# Danio rerio Thymidylate kinase (dtymk) [Q3B752]

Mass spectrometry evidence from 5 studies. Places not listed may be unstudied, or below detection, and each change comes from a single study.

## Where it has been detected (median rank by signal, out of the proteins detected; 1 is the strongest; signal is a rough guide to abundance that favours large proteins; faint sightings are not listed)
PAC2 cells | #940 of 6400 (1 study)
sperm | #2500 of 4700 (1 study)
embryo | #3700 of 7700 (1 study)
larva | #4000 of 6000 (1 study)
larval trunk | #4000 of 5700 (1 study)

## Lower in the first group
zebrafish PAC2 embryonic cell line cultured cells; day 28 (late stationary phase) vs day 4 (early exponential phase): 1.9× (n=3)
zebrafish PAC2 embryonic cell line cultured cells; day 18 (early stationary phase) vs day 7 (mid-exponential phase): 1.6× (n=3)